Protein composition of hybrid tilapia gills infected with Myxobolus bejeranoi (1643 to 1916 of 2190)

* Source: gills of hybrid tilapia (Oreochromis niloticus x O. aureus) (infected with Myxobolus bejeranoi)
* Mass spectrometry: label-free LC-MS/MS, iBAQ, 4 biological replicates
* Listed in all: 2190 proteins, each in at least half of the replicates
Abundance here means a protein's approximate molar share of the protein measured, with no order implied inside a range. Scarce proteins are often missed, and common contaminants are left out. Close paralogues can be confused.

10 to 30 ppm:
* adam10a ADAM metallopepti
* adss1 adenylosuccinate sy
* AGL amylo-alpha-1, 6-gluc
* ago3b protein argonaute
* agpat5 1-acylglycerol-3-
* aimp1a aminoacyl tRNA sy
* akap12b A-kinase anchor
* akr7a3 aldo-keto reductas
* akt2 RAC-beta serine/thr
* ALDH18A1 aldehyde dehydr
* ALOX15B arachidonate 15
* ap1m1 adaptor related p
* appl1 adaptor protein, p
* ARHGEF6 Rac/Cdc42 guanin
* A_TRINITY_DN101941_c0_g1_i1_i1.p1
* bcat2 branched chain amin
* BLTP2 KIAA0100 ortholog
* BTK Bruton tyrosine kina
* C8A complement C8 alpha ch
* c8b Oreochromis niloticus
* camk2d1 calcium/calmodulin-d
* carm1 coactivator-associate
* cars1 cysteinyl-tRNA synth
* cbsa cystathionine beta-
* ccdc22 coiled-coil
* ccdc6 coiled-coil domai
* cnbpa cellular nucleic a
* COL6A6 collagen type VI
* cpsf6 cleavage and poly
* cstf1 cleavage stimulatio
* DGLUCY D-glutamate cycl
* dhx15 pre-mRNA-splicing
* DLG3 discs large MAGUK sc
* dnajc8 DnaJ heat shock p
* dnm1l dynamin-1-like prot
* efemp2a EGF containing f
* eif2s2 eukaryotic transl
* eif3jb eukaryotic transl
* eif3m eukaryotic transla
* EMILIN2
* ENSONIP00000005309.2 alpha-2-macroglobulin
* ENSONIP00000006636.2 pre-mRNA-processing factor 39
* ENSONIP00000009468.2
* ENSONIP00000012154.2
* ENSONIP00000014366.2
* ENSONIP00000016291.2
* ENSONIP00000017280.1 apolipoprotein Eb
* ENSONIP00000019080.1 complement component C7
* ENSONIP00000019150.2 alpha-2-macroglobulin
* ENSONIP00000020654.2
* ENSONIP00000021579.2 nuclear GTPase SLIP-GC
* ENSONIP00000024057.2 neoverrucotoxin subunit alpha-like
* ENSONIP00000024472.2 paxillin
* ENSONIP00000025290.2
* ENSONIP00000025380.1 serpin family A member 10
* ENSONIP00000029575.1
* ENSONIP00000039257.1 protein O-GlcNAcase
* ENSONIP00000040968.1 serrate RNA effector molecule homolo
* ENSONIP00000044358.1
* ENSONIP00000046729.1
* ENSONIP00000048686.1 glucosamine-6-phosphate deaminase 2
* ENSONIP00000049967.1
* ENSONIP00000061480.1
* ENSONIP00000062940.1 integrin beta-2
* ENSONIP00000063120.1 SWI/SNF related, matrix associated,
* ENSONIP00000073487.1 L-amino-acid oxidase
* ENSONIP00000074466.1
* ENSONIP00000074673.1 tetraspanin-8
* ENSONIP00000074965.1 vitelline membrane outer layer protein
* ENSONIP00000075361.1
* ENSONIP00000076146.1
* ENSONIP00000076291.1
* ENSONIP00000081439.1 hemicentin-2
* ERLIN2 erlin-2
* ESYT2 extended synaptot
* exosc2 exosome component
* ezrb ezrin
* fbln1 fibulin 1
* fnta farnesyltransferase,
* ftr83 tripartite motif-co
* g3bp1 GTPase activating pro
* gcdhb glutaryl-CoA dehydrog
* gdi1 rab GDP dissociation
* glb1 galactosidase beta 1
* gnai3 guanine nucleotide
* gnmt glycine N-methyltra
* gnsb glucosamine (N-acetyl)
* gsk3aa glycogen synthase k
* hibch 3-hydroxyisobutyryl
* homer2 homer scaffold pr
* hsd17b12b very-long-chain
* hypk huntingtin interacting
* itgb1a integrin subunit b
* kpna4 karyopherin subuni
* lemd3 LEM domain containing
* lgmn legumain
* llgl2 LLGL scribble cell
* lman1 lectin, mannose-bin
* lnpep leucyl and cystin
* LRBA LPS-responsive vesic
* marcks myristoylated al
* MAX MYC associated factor
* mcm2 minichromosome maint
* mcm3 minichromosome maintena
* mcm5 minichromosome mainte
* mcm6 minichromosome mainte
* mcm7 minichromosome maint
* minpp1a multiple inosit
* myh6 myosin, heavy chain
* MYOF myoferlin like
* myom1a myomesin 1a (skel
* napgb NSF attachment pro
* NCBP1 nuclear cap bindin
* nckap1 NCK associated pro
* ndufs2 NADH:ubiquinone oxi
* necap2 NECAP endocytosis
* NOMO1 nodal modulator 1
* nploc4 NPL4 homolog, ubiqu
* nudt9 nudix hydrolase 9
* nup155 nucleoporin 155
* otub1b OTU deubiquitinase,
* paics uncharacterized LO
* pcmt protein-L-isoaspar
* pdcd6 programmed cell de
* pdia2 protein disulfide-
* pdlim5b PDZ and LIM doma
* pgam5 PGAM family member
* pgm3 phosphoglucomutase 3
* pkp3a plakophilin 3
* plcg2 phospholipase C, gamm
* plxnb2b plexin b2b
* pmm2 phosphomannomutase
* polr2b RNA polymerase II
* ppa2 inorganic pyrophosph
* prg4b proteoglycan 4
* prkaa1 Oreochromis niloti
* prkcda protein kinase C
* prozb vitamin K-dependen
* prpf6 pre-mRNA processin
* psmg1 proteasome (proso
* ptpn2a tyrosine-protein ph
* rel REL proto-oncogene,
* rela RELA proto-oncogene, N
* rps6ka3b ribosomal protein
* sf3a1 splicing factor 3a
* sfxn2 sideroflexin 2
* slc25a24 solute carrier
* SLC4A4 solute carrier fa
* smpd2a sphingomyelin phosph
* snrnp200 small nuclear r
* snx5 sorting nexin 5
* snx6 sorting nexin 6
* SPTBN2 spectrin beta ch
* srp54 signal recognition
* srprb SRP receptor subun
* stat5a signal transducer
* tap1 transporter 1, ATP
* tbk1 TANK binding kinas
* tjp2a tight junction pro
* tollip toll interacting pr
* tomm22 translocase of ou
* TPP2 tripeptidyl peptidas
* tra2a transformer 2 alph
* u2af1 splicing factor U2
* uso1 USO1 vesicle transpo
* vps35 VPS35 retromer comple
* WAS WASP actin nucleati
* wtap WT1 associated prot
* XPO1 exportin-1
* xrcc5 X-ray repair cross
* xrn2 5-3 exoribonucle

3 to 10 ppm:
* acot9.2 acyl-CoA thioester
* ak3 adenylate kinase 3
* aldh3b1 aldehyde dehydrogen
* AP2A2 adaptor related pro
* ap2m1a adaptor related p
* ASPH aspartyl/asparaginyl b
* atp6v1h ATPase H+ transp
* atxn3 ataxin-3
* cd2ap CD2 associated pro
* cdh5 cadherin-5
* clptm1 CLPTM1 regulator
* col1a1b Oreochromis nilotic
* cops2 COP9 signalosome su
* cops5 COP9 signalosome s
* cpt2 carnitine palmitoyl
* crlf3 cytokine receptor
* ctsa cathepsin A
* ctsd cathepsin D
* ddx23 DEAD-box helicase
* drg2 developmentally reg
* D_TRINITY_DN58947_c0_g1_i4_i1.p1
* eif2b2 eukaryotic translat
* emsy EMSY transcription
* ENSONIP00000004675.2 calpain-1 catalytic subunit
* ENSONIP00000015786.2 protein-glutamine gamma-glutamyltran
* ENSONIP00000016398.2 serine/threonine-protein phosphatas
* ENSONIP00000019637.2
* ENSONIP00000020579.2 CD97 antigen
* ENSONIP00000022637.2 leukocyte elastase inhibitor
* ENSONIP00000032849.1 laminin subunit beta-1
* ENSONIP00000038454.1 SH3 domain containing kinase binding
* ENSONIP00000040723.1 acylaminoacyl-peptide hydrolase
* ENSONIP00000051773.1 EMAP like 4
* ENSONIP00000054090.1 peroxisomal N(1)-acetyl-spermine/spe
* ENSONIP00000057213.1
* ENSONIP00000057214.1
* ENSONIP00000067965.1
* ENSONIP00000077158.1
* ENSONIP00000080239.1 GTPase IMAP family member 4-like
* ENSONIP00000080563.1 zinc finger protein 429
* FKBP15 FKBP prolyl isomera
* FNBP1 formin binding prot
* GBE1 1,4-alpha-glucan br
* grhpra glyoxylate reduct
* hgs hepatocyte growth fac
* hip1rb huntingtin-inter
* HMOX2 heme oxygenase 2
* HSPG2 heparan sulfate prot
* ilf2 interleukin enhanc
* INPP1 inositol polyphosp
* INPP5D inositol polyphos
* irf2bp1 interferon regula
* ITGA1 integrin subunit a
* itpa inosine triphosphat
* lima1a LIM domain and acti
* macroh2a1 core histone
* mcm4 minichromosome main
* me3 malic enzyme 3
* mffa mitochondrial fiss
* mmut methylmalonyl CoA mu
* mta2 metastasis associated
* mtap methylthioadenosine
* mybpc3 myosin binding pr
* myo1f unconventional myosi
* naa15b N(alpha)-acetyltra
* nckap1l NCK associated pro
* ndrg2 protein NDRG2
* NID2 nidogen 2a (osteonid
* nucb2a nucleobindin-2
* pck2 phosphoenolpyruvate
* pfkmb phosphofructokinase
* pleca plectin
* POLR2A polymerase (RNA) I
* ppid peptidylprolyl isome
* prpf31
* prpf4 pre-mRNA processing
* PRPSAP1 phosphoribosyl py
* rbm22 RNA binding motif p
* rbm4.1 RNA-binding protein
* rpe ribulose-phosphate
* sec13 SEC13 homolog, nuclea
* sec23a Sec23 homolog A,
* SEC31B protein transport
* SEC61A1 SEC61 translocon
* selenbp1 selenium bindin
* septin15 septin-7
* sf1 splicing factor 1
* sgta small glutamine-ri
* sirt5 sirtuin 5
* smyd1b SET and MYND doma
* spcs2 signal peptidase
* STAG2 stromal antigen 2b
* STRN striatin
* supt16h SPT16 homolog, f
* TMEM8B methylcrotonoyl-C
* TPR nucleoprotein TPR
* trim16 tripartite motif-co
* trim25 tripartite motif
* u2af2a U2 small nuclear
* ubtf upstream binding tr
* vars1 valyl-tRNA synthet
* vps35l VPS35 endosomal pr
* xrcc6 X-ray repair compl